Title: Transforming growth factor beta-1 proprotein (Tgfb1), Mus musculus

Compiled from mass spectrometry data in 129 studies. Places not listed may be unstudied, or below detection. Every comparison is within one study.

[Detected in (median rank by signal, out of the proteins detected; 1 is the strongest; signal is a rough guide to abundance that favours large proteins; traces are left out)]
- cultured microglia — #1100 of 7000 (1 study)
- mast cells — #1400 of 6600 (1 study)
- Ba/F3 cells — #1300 of 4900 (3 studies, 840 to 2300)
- γδT17 cells — #1500 of 6100 (1 study)
- preMegE bone marrow progenitors — #1300 of 4200 (1 study)
- natural killer cells — #1400 of 4600 (2 studies, 850 to 1900)
- MutuDC cells — #1700 of 6400 (1 study)
- lymph node T cells — #1900 of 7000 (1 study)
- lineage-negative bone marrow cells — #1500 of 4000 (1 study)
- splenic red pulp macrophages — #1900 of 6400 (1 study)
- preCFU-E bone marrow progenitors — #1600 of 4400 (1 study)
- bone marrow — #2200 of 7600 (2 studies, 1300 to 3000)
- blood progenitor cells — #2300 of 8300 (1 study)
- naive CD4+ T cells — #1500 of 3100 (1 study)
- hematopoietic progenitor cells — #2200 of 6600 (1 study)
- liver-recruited macrophages — #1900 of 4600 (1 study)
- cytotoxic T cells — #2500 of 6700 (4 studies, 2300 to 2600)
- bone marrow-derived dendritic cells (Mus musculus with Murine coronavirus) — #1600 of 2600 (1 study)
- spleen — #2800 of 7500 (9 studies, middle half 2200 to 3000)
- bone marrow-derived dendritic cells — #1700 of 2600 (1 study)
- tendon — #2000 of 3600 (1 study)
- Hoxb8-FL cells — #1800 of 2600 (1 study)
- glomerulus — #3000 of 7400 (2 studies, 2200 to 3900)
- J774A.1 cells — #2800 of 5900 (1 study)
- spinal cord macrophages — #3300 of 8400 (1 study)
- activated CD4+ T cells — #2400 of 4400 (1 study)
- colon — #3400 of 8700 (2 studies, 1800 to 5100)
- Hoxb8 progenitor cells — #2600 of 4800 (1 study)
- immortalized bone marrow-derived macrophages — #2600 of 4900 (2 studies, 2300 to 2900)
- CD8+ T cells — #3100 of 6700 (11 studies, middle half 2300 to 3800)
- CD4+ T cells — #3300 of 7100 (5 studies, 2100 to 4800)
- B cells — #3200 of 6800 (2 studies, 2300 to 4200)
- blood basophils — #2400 of 3700 (1 study)
- kidney glomerulus — #3700 of 8800 (1 study)
- microglia — #3200 of 6300 (7 studies, 2700 to 5800)
- blood myeloid cells — #3100 of 6000 (1 study)
- Th17 cells — #3200 of 6000 (1 study)
- bone marrow monocytes — #2700 of 4100 (1 study)
- KP-1 cells — #2500 of 3600 (1 study)
- glomeruli — #4200 of 9700 (1 study)
- RAW264.7 cells — #3300 of 5700 (2 studies, 3100 to 3500)
- pericytes — #3100 of 5000 (1 study)
- macrophages — #3300 of 5500 (2 studies, 2800 to 3900)
- Th2 cells — #3900 of 7200 (2 studies, 2800 to 4900)
- E0771 cells — #3600 of 6000 (1 study)
- T cells — #3900 of 6800 (2 studies, 3800 to 3900)
- embryonic fibroblasts — #4400 of 8800 (1 study)
- BV-2 cells — #4200 of 8100 (1 study)
- IMG microglial cells — #4200 of 7700 (2 studies, 3900 to 4500)
- bone marrow-derived macrophages — #3800 of 6300 (6 studies, 1900 to 4200)
- brain endothelial cells — #3600 of 5500 (1 study)
- BMA3.1A7 cells — #3600 of 5500 (1 study)
- lung — #4400 of 7900 (7 studies, 1400 to 6000)
- lung fibroblasts — #4100 of 7100 (1 study)
- forearm bone — #3900 of 6400 (1 study)
- gonadal white adipocytes — #4500 of 7600 (1 study)
- bone marrow inflammatory monocytes — #4200 of 6700 (1 study)
- thoracic aorta — #4600 of 7900 (1 study)
- hepatoma cells — #5000 of 8600 (1 study)
- testis — #5600 of 9500 (2 studies)

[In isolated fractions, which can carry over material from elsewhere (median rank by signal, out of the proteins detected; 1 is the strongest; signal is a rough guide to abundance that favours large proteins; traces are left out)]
- MC3T3-E1 osteoblasts, extracellular vesicles — #80 of 650 (1 study)
- 8661 pancreatic cancer cells, culture medium — #270 of 2600 (1 study)
- blood serum, glycoprotein enrichment — #130 of 600 (1 study)
- pancreatic cancer cells, culture medium — #420 of 2800 (1 study)
- dermal microvascular endothelial cells, extracellular vesicles — #480 of 3300 (1 study)
- SCLC cells, extracellular vesicles — #470 of 2300 (1 study)
- T-cell blasts, T-cell immunological synaptosomes — #630 of 3300 (1 study)
- T-cell blasts, exosomes — #920 of 3100 (1 study)
- bone marrow, membranes — #1600 of 8500 (1 study)
- brain microvessels, microvascular fragments — #2200 of 9100 (1 study)

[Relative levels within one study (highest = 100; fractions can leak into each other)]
- lung 100, spleen 8, thymus 3
- cultured microglia 100, microglia 8, BV-2 cells 6
- spleen 100, bone marrow 84, lung 39, heart 16, down to gonadal adipose tissue 9

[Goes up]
- Cmtr1 conditional knockout vs control [naive CD4 T cells from mouse lymph nodes, FACS sorted and activated for 20 h on plate-bound anti-CD3 and anti-CD28]: 1.3-fold (n=4)
- activated vs naive [primary B cells from mouse lymph nodes]: 2.4-fold (n=3)
- anti-IgM (40 h) vs naive [B cells purified from lymph nodes of adult C57BL/6 mice]: 3.1-fold (n=3)
- anti-IgM + anti-CD40 (40 h) vs naive [B cells purified from lymph nodes of adult C57BL/6 mice]: 2-fold (n=3)
- anti-IgM + anti-CD40 + IL-4 (40 h) vs naive [B cells purified from lymph nodes of adult C57BL/6 mice]: 1.7-fold (n=3)
- CD3/CD28 activation for 24 h vs non-stimulated, empty vector [primary CD4+ T cells from mice transduced with an empty vector]: 2.9-fold (n=4)
- CD3/CD28 activation for 48 h vs non-stimulated, empty vector [primary CD4+ T cells from mice transduced with an empty vector]: 3.9-fold (n=4)
- CD3/CD28 stimulation for 48 h vs not stimulated, Foxk1 knockout [CD8+ T cells from wild-type mice]: 4.5-fold (n=4)
- DSS colitis day 10 vs healthy [decellularized extracellular matrix of colon from mice]: 2-fold (n=5)
- Usp30 knockout vs wild type, both restimulated with anti-CD3 for 4.5 h plus cycloheximide [in vitro activated cytotoxic T lymphocytes from mouse, maintained in IL-2]: 1.7-fold (n=4)
- CYLD-deficient vs wild-type, day 3 of reprogramming [mouse embryonic fibroblasts and early iPSC colonies during reprogramming with Yamanaka factors]: 3.3-fold (n=3)
- CYLD-deficient vs wild-type, day 4 of reprogramming [mouse embryonic fibroblasts and early iPSC colonies during reprogramming with Yamanaka factors]: 4.4-fold (n=3)
- Dmxl1 and Dmxl2 double knockout vs control sgRNA [conditioned Opti-MEM medium (secretome) of doxycycline-induced Cas9 mouse embryonic fibroblasts]: 1.6-fold (n=5)
- 50 nM rapamycin (40 h) vs DMSO in Elp3 knockout cells [mouse EPP2 pancreatic cancer cells with doxycycline-induced Cas9]: 2.8-fold (n=5)
- 6-AN/Cys@ZIF-8 (24 h) vs untreated [mouse Hepa1-6 hepatoma cells]: 2-fold (n=4)
- CCDC134 knockout vs control sgRen [Hoxb8-immortalized myeloid progenitors from C57BL/6 mice differentiated into macrophages in culture]: 2-fold (n=4)
- Kras G12D induction (doxycycline 24 h) vs uninduced [mouse iKras pancreatic ductal adenocarcinoma cells]: 2-fold (n=2)
- LPS (24 h) vs untreated, in wild type cells [immortalized adult-derived mouse microglial (IMG) cells]: 1.8-fold (n=3)
- LPS (24 h) vs untreated, in Kdm5b knockout cells [immortalized adult-derived mouse microglial (IMG) cells]: 1.7-fold (n=3)
- CDAHFD vs regular chow [liver of mice]: 2.2-fold (n=6)
- HCC recurrence vs no recurrence [distant normal liver tissue of mice with hepatocellular carcinoma]: 3.2-fold (n=7)
- bafilomycin A1 vs mock [MutuDC dendritic cell line from mouse]: 1.6-fold (n=3)
- siRNA knockdown vs negative control siRNA [cultured NG2-positive pericytes from mouse skin]: 2.1-fold (n=3)
- IFN-γ and LPS (24 h) vs untreated [mouse RAW264.7 macrophage cell line]: 7.2-fold (n=3, technical repeats)
- LPS vs untreated, in ROSA control knockout cells [RAW264.7-Dox-Cas9 mouse macrophage cells with Cas9 induced by doxycycline]: 2-fold (n=3)
- Pkp2 conditional knockout vs control [right ventricle of mice]: 1.5-fold (n=5)

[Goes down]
- trametinib plus nintedanib (3 days) vs untreated [secreted proteins in concentrated culture supernatant of mouse 9091 pancreatic cancer cells]: 2.5-fold (n=3)
- trametinib plus nintedanib (7 days) vs untreated [secreted proteins in concentrated culture supernatant of mouse 9091 pancreatic cancer cells]: 2.5-fold (n=3)
- Eif4a1 knockout vs wild type [splenic B cells from Cd23-cre mice activated for 24 h on CD40L-expressing feeder cells with IL-4]: 2.4-fold (n=3)
- TLR9 ligand added vs none, in wild-type B cells stimulated with anti-IgM and anti-CD40 [splenic CD23+ B cells from mice, purified and stimulated in vitro]: 4.1-fold (n=4)
- TLR9 ligand added vs none, in Rock1 knockout B cells stimulated with anti-IgM and anti-CD40 [splenic CD23+ B cells from mice, purified and stimulated in vitro]: 4.3-fold (n=4)
- GATA-2 -77 enhancer mutant vs wild type [FACS-sorted blood progenitor cells from mice]: 1.5-fold (n=3)
- AICAR (0.5 mM, 6 h) vs untreated [conditioned serum-free medium of differentiated C2C12 myotubes]: 1.7-fold (n=5)
- PD184352 (2 uM) vs no inhibitor, both GP33-stimulated for 24 h [CD8 T cells sorted from lymph nodes of P14 TCR-transgenic mice after in vitro peptide stimulation]: 1.7-fold (n=3)
- Tmed10 knockout vs non-targeting control sgRNA [anti-CD3-activated CD8 T cells from spleens of OT-I/Cas9 mice, expanded in culture]: 1.7-fold (n=6)
- day 4 neutrophils vs day 0 progenitors, control cells [neutrophils differentiated from mouse Hoxb8 cells for 4 days vs mouse Hoxb8 cell-derived progenitors, before differentiation]: 4.7-fold (n=3)
- Slc33a1 knockout with empty vector vs Slc33a1 cDNA add-back [Slc33a1 knockout KPK mouse lung cancer cells]: 1.6-fold (n=3)
- 450 mOsm/l medium vs 350 mOsm/l control, both at 37 °C [quiescent primary lung fibroblasts from mice, grown to confluence in culture]: 1.3-fold (n=2)
- Neisseria OMVs (50 µg/mL, 24 h) vs PBS [mouse macrophages in culture]: 2.2-fold (n=3)
- 24 h activation with anti-CD3/CD28 vs resting, young mice [naive CD4+ T cells purified from spleens of mice]: 2.9-fold (n=3)
- BB94 vs DMSO [conditioned medium of cultured pancreatic cancer cells derived from KPCP mouse tumors]: 1.8-fold (n=3)

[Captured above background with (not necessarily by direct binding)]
- TurboID pull-down vs general negative control [TurboID streptavidin pull-downs from mouse embryonic fibroblast cells]: 4.4-fold (n=5)
- biotin added vs no biotin, after yeast cell uptake [streptavidin pull-downs from mouse MuTuDC dendritic cells expressing TurboID-IRAP]: 18-fold (n=4)

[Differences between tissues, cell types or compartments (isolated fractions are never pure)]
- lung vs kidney [Mus musculus]: quantified only in lung (n=3)
- pDC vs cDC2 [Mus musculus]: 1.7-fold higher (n=4)
- preCFU-E vs preMegE, both wild type [Mus musculus]: 1.6-fold lower (n=3)
- TIS vs parental cell lysate [Mus musculus T-cell blasts]: 46-fold higher (n=3)
- exosomes vs parental cell lysate [Mus musculus T-cell blasts]: 24-fold higher (n=3)
- TIS vs parental cell lysate [Mus musculus T-cell blasts]: 8.2-fold higher (n=3)
- exosomes vs parental cell lysate [Mus musculus T-cell blasts]: 37-fold higher (n=3)